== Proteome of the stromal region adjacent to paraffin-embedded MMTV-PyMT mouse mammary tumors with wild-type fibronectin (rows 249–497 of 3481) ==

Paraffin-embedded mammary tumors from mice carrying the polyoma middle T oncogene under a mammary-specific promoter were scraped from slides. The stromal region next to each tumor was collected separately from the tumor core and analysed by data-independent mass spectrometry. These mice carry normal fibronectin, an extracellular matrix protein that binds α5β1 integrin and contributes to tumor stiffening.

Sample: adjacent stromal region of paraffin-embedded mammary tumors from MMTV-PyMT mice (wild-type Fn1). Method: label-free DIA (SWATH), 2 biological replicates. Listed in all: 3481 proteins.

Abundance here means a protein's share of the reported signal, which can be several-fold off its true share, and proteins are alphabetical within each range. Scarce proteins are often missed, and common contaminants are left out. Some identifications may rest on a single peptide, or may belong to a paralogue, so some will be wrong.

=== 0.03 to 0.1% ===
Anxa3 (Annexin A3); Arpc4 (Actin-related protein 2/3 complex subunit 4); Atp5po (ATP synthase peripheral stalk subunit OSCP, mitochondrial); Col6a1 (Collagen alpha-1(VI) chain); Cycs (Cytochrome c, somatic); Eno2/Eno3 (Gamma-enolase); Fetub (Fetuin-B); Gsn (Gelsolin); Gstp1 (Glutathione S-transferase P 1); Isg15 (Ubiquitin-like protein ISG15); Mgst1 (Microsomal glutathione S-transferase 1); Papln (Papilin); Pcbp1 (Poly(rC)-binding protein 1).
Psma1 (Proteasome subunit alpha type-1); Rab5c/Rab5b/Rab5a (Ras-related protein Rab-5C); Rpl11 (Large ribosomal subunit protein uL5); Rpl19 (Large ribosomal subunit protein eL19); Scgb1b27 (Salivary androgen-binding protein alpha subunit); Tagln (Transgelin).

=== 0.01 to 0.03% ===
Ace (Angiotensin-converting enzyme); Acp1 (Low molecular weight phosphotyrosine protein phosphatase); Acta2 (Actin, aortic smooth muscle); Adh7 (All-trans-retinol dehydrogenase [NAD(+)] ADH7); Adipoq (Adiponectin); Afm (Afamin); Agt (Angiotensinogen); Ahcy (Adenosylhomocysteinase); Akr1e2 (1,5-anhydro-D-fructose reductase); Aldh1a1/Aldh2 (Aldehyde dehydrogenase 1A1); Aldh2 (Aldehyde dehydrogenase, mitochondrial); Ambp (Protein AMBP); Anp32a/Anp32b (Acidic leucine-rich nuclear phosphoprotein 32 family member A); Anp32b (Acidic leucine-rich nuclear phosphoprotein 32 family member B); Anxa1 (Annexin A1); Anxa6 (Annexin A6); Apcs (Serum amyloid P-component); Apoa4 (Apolipoprotein A-IV); Arpc2 (Actin-related protein 2/3 complex subunit 2); Arpc3 (Actin-related protein 2/3 complex subunit 3); Arpc5 (Actin-related protein 2/3 complex subunit 5); Atp5f1d (ATP synthase F(1) complex subunit delta, mitochondrial); Atp5if1 (ATPase inhibitor, mitochondrial); Atp5me (ATP synthase F(0) complex subunit e, mitochondrial).
Atp5mf (ATP synthase F(0) complex subunit f, mitochondrial); Atp5pd (ATP synthase peripheral stalk subunit d, mitochondrial); B2m (Beta-2-microglobulin); B4galnt1 (Beta-1,4 N-acetylgalactosaminyltransferase 1); B4galt1 (Beta-1,4-galactosyltransferase 1); B4galt5 (Beta-1,4-galactosyltransferase 5); Bag1 (BAG family molecular chaperone regulator 1); Blvrb (Flavin reductase (NADPH)); C1qtnf1 (Complement C1q tumor necrosis factor-related protein 1); Ca2 (Carbonic anhydrase 2); Calm3 (Calmodulin-3); Calu (Calumenin); Camsap2 (Calmodulin-regulated spectrin-associated protein 2); Canx (Calnexin); Cap1 (Adenylyl cyclase-associated protein 1); Capza1/Capza2 (F-actin-capping protein subunit alpha-1); Car6 (Carbonic anhydrase 6); Cbr2 (Carbonyl reductase [NADPH] 2); Cdh1 (Cadherin-1); Cfb (Complement factor B); Cfh (Complement factor H); Cltc (Clathrin heavy chain 1); Cmas (N-acylneuraminate cytidylyltransferase); Cmpk1 (UMP-CMP kinase).
Col14a1 (Collagen alpha-1(XIV) chain); Col5a1 (Collagen alpha-1(V) chain); Cpa3 (Mast cell carboxypeptidase A); Cpq (Carboxypeptidase Q); Crip2 (Cysteine-rich protein 2); Cs (Citrate synthase, mitochondrial); Ctsh (Pro-cathepsin H); Ctsz (Cathepsin Z); Cyb5a (Cytochrome b5); Ddost (Dolichyl-diphosphooligosaccharide--protein glycosyltransferase 48 kDa subunit); Ddx17/Ddx5 (Probable ATP-dependent RNA helicase DDX17); Ddx39a/Ddx39b (ATP-dependent RNA helicase DDX39A); Ddx5 (Probable ATP-dependent RNA helicase DDX5); Disp3 (Protein dispatched homolog 3); Dlst (Dihydrolipoyllysine-residue succinyltransferase component of 2-oxoglutarate dehydrogenase complex, mitochondrial); Dnah7b (Dynein, axonemal, heavy chain 7B); Dpt (Dermatopontin); Dstn (Destrin); Eea1 (Early endosome antigen 1); Eef1g (Elongation factor 1-gamma); Egfr (Epidermal growth factor receptor); Eif4a1 (Eukaryotic initiation factor 4A-I); Eml6 (Echinoderm microtubule-associated protein-like 6); Eno3 (Beta-enolase).
Erp29 (Endoplasmic reticulum resident protein 29); Esd (S-formylglutathione hydrolase); Etfa (Electron transfer flavoprotein subunit alpha, mitochondrial); F13a1 (Coagulation factor XIII A chain); Fabp1 (Fatty acid-binding protein, liver); Fasn (Fatty acid synthase); Fbl (rRNA 2'-O-methyltransferase fibrillarin); Fbln5 (Fibulin-5); Flna (Filamin-A); Flnb/Flna/Flnc (Filamin-B); Fmod (Fibromodulin); Folr1 (Folate receptor alpha); Fus (RNA-binding protein FUS); Ganab (Neutral alpha-glucosidase AB); Gdi1/Gdi2 (Rab GDP dissociation inhibitor alpha); Gdi2 (Rab GDP dissociation inhibitor beta); Ggh (Gamma-glutamyl hydrolase); Glo1 (Lactoylglutathione lyase); Gna13 (Guanine nucleotide-binding protein subunit alpha-13); Gnb1/Gnb2 (Guanine nucleotide-binding protein G(I)/G(S)/G(T) subunit beta-1); Gng12 (Guanine nucleotide-binding protein G(I)/G(S)/G(O) subunit gamma-12); Got2 (Aspartate aminotransferase, mitochondrial); Gpx1 (Glutathione peroxidase 1); Gpx3 (Glutathione peroxidase 3).
Gstm1/Gstm2/Gstm5 (Glutathione S-transferase Mu 1); H1-1 (Histone H1.1); H2-D1 (H-2 class I histocompatibility antigen, D-B alpha chain); H2-Q4 (Histocompatibility 2, Q region locus 4); H2ac21 (Histone H2A type 2-B); Hadh (Hydroxyacyl-coenzyme A dehydrogenase, mitochondrial); Hdac4 (Histone deacetylase 4); Hint1 (Adenosine 5'-monophosphoramidase HINT1); Hmgb2/Hmgb1 (High mobility group protein B2); Hnrnpa1 (Heterogeneous nuclear ribonucleoprotein A1); Hnrnpd/Hnrnpdl (Heterogeneous nuclear ribonucleoprotein D0); Hnrnph1/Hnrnpf (Heterogeneous nuclear ribonucleoprotein H); Hnrnpm (Heterogeneous nuclear ribonucleoprotein M); Hp (Haptoglobin); Hspa1b (Heat shock 70 kDa protein 1B); Hspd1 (60 kDa heat shock protein, mitochondrial); Hyou1 (Hypoxia up-regulated protein 1); Idh1/Idh2 (Isocitrate dehydrogenase [NADP] cytoplasmic); Ier5 (Immediate early response gene 5 protein); Igkv17-127 (Immunoglobulin kappa variable 17-127); Inhca (Inhibitor of carbonic anhydrase); Itih1 (Inter-alpha-trypsin inhibitor heavy chain H1); Itih2 (Inter-alpha-trypsin inhibitor heavy chain H2); Krt7 (Keratin, type II cytoskeletal 7).
Lalba (Alpha-lactalbumin); Lamp2 (Lysosome-associated membrane glycoprotein 2); Lcp1/Pls3 (Plastin-2); Ldhb (L-lactate dehydrogenase B chain); Lrrc59 (Leucine-rich repeat-containing protein 59); Mfap4 (Microfibril-associated glycoprotein 4); Mfge8 (Lactadherin); Mif (Macrophage migration inhibitory factor); Msn/Rdx (Moesin); Mtco2 (Cytochrome c oxidase subunit 2); Mug1 (Murinoglobulin-1); Mvp (Major vault protein); Myl12a (Myosin, light chain 12A, regulatory, non-sarcomeric); Naxe (NAD(P)H-hydrate epimerase); Ndufa4 (Cytochrome c oxidase subunit NDUFA4); Nme2 (Nucleoside diphosphate kinase B); Nono (Non-POU domain-containing octamer-binding protein); Npc2 (NPC intracellular cholesterol transporter 2); Npm1 (Nucleophosmin); Nucks1 (Nuclear ubiquitous casein and cyclin-dependent kinase substrate 1); Orm1 (Alpha-1-acid glycoprotein 1); Orm2/Orm1 (Alpha-1-acid glycoprotein 2); Pa2g4 (Proliferation-associated protein 2G4); Pabpc1 (Polyadenylate-binding protein 1).
Pcbp2 (Poly(rC)-binding protein 2); Pdia4 (Protein disulfide-isomerase A4); Pdia6 (Protein disulfide-isomerase A6); Pebp1 (Phosphatidylethanolamine-binding protein 1); Pgam1 (Phosphoglycerate mutase 1); Pgd (6-phosphogluconate dehydrogenase, decarboxylating); Pgk1 (Phosphoglycerate kinase 1); Pgp (Glycerol-3-phosphate phosphatase); Phb1 (Prohibitin 1); Phb2 (Prohibitin-2); Plet1 (Placenta-expressed transcript 1 protein); Pros1 (Vitamin K-dependent protein S); Psma4 (Proteasome subunit alpha type-4); Psma7 (Proteasome subunit alpha type-7); Psmb1 (Proteasome subunit beta type-1); Psmb2 (Proteasome subunit beta type-2); Psmb4 (Proteasome subunit beta type-4); Psme1 (Proteasome activator complex subunit 1); Ptbp1 (Polypyrimidine tract-binding protein 1); Ptges3 (Prostaglandin E synthase 3); Ptx3 (Pentraxin-related protein PTX3); Rab14 (Ras-related protein Rab-14); Rab1a (Ras-related protein Rab-1A); Rab1b (Ras-related protein Rab-1B).
Rab7a (Ras-related protein Rab-7a); Rack1 (Small ribosomal subunit protein RACK1); Rbbp4/Rbbp7 (Histone-binding protein RBBP4); Rbmx (RNA-binding motif protein, X chromosome); Rhoc/Rhoa (Rho-related GTP-binding protein RhoC); Rpl10 (Large ribosomal subunit protein uL16); Rpl13a (Large ribosomal subunit protein uL13); Rpl15 (Large ribosomal subunit protein eL15); Rpl17 (Large ribosomal subunit protein uL22); Rpl18 (Large ribosomal subunit protein eL18); Rpl18a (Large ribosomal subunit protein eL20); Rpl21 (Large ribosomal subunit protein eL21); Rpl3 (Large ribosomal subunit protein uL3); Rpl35 (Large ribosomal subunit protein uL29); Rpl4 (Large ribosomal subunit protein uL4); Rpl5 (Large ribosomal subunit protein uL18); Rpl7 (Large ribosomal subunit protein uL30); Rplp0 (Large ribosomal subunit protein uL10); Rplp1 (Large ribosomal subunit protein P1); Rps12 (Small ribosomal subunit protein eS12); Rps15 (Small ribosomal subunit protein uS19); Rps17 (Small ribosomal subunit protein eS17); Rps27/Rps27l (Small ribosomal subunit protein eS27); Rps29 (Small ribosomal subunit protein uS14).
Rps5 (Small ribosomal subunit protein uS7); Rsu1 (Ras suppressor protein 1); S100a11 (Protein S100-A11); Sarnp (SAP domain-containing ribonucleoprotein); Selenbp1/Selenbp2 (Methanethiol oxidase); Septin2 (Septin-2); Serpina3n (Serine protease inhibitor A3N); Serping1 (Plasma protease C1 inhibitor); Set (Protein SET); Slc25a5 (ADP/ATP translocase 2); Snrpa/Snrpb2 (U1 small nuclear ribonucleoprotein A); Snrpd1 (Small nuclear ribonucleoprotein Sm D1); Snu13 (NHP2-like protein 1); Snx3 (Sorting nexin-3); Sparcl1 (SPARC-like protein 1); Spata31e5 (Gene model 597, (NCBI)); Srsf1 (Serine/arginine-rich splicing factor 1); Srsf7 (Serine/arginine-rich splicing factor 7); Ssr1 (Translocon-associated protein subunit alpha); Ssr4 (Translocon-associated protein subunit delta); Sub1 (Activated RNA polymerase II transcriptional coactivator p15); Sumo2 (Small ubiquitin-related modifier 2); Syncrip (Heterogeneous nuclear ribonucleoprotein Q); Tcn2 (Transcobalamin-2).
Thy1 (Thy-1 membrane glycoprotein); Tmed9 (Transmembrane emp24 domain-containing protein 9); Tmpo (Lamina-associated polypeptide 2, isoforms beta/delta/epsilon/gamma); Txndc12 (Thioredoxin domain-containing protein 12); Txndc17 (Thioredoxin domain-containing protein 17); Txnl1 (Thioredoxin-like protein 1); Uba1 (Ubiquitin-like modifier-activating enzyme 1); Ubr5 (E3 ubiquitin-protein ligase UBR5); Uqcr10 (Cytochrome b-c1 complex subunit 9); Vcp (Transitional endoplasmic reticulum ATPase); Vdac2 (Non-selective voltage-gated ion channel VDAC2); Wdr1 (WD repeat-containing protein 1); Xdh (Xanthine dehydrogenase/oxidase); Ywhab (14-3-3 protein beta/alpha).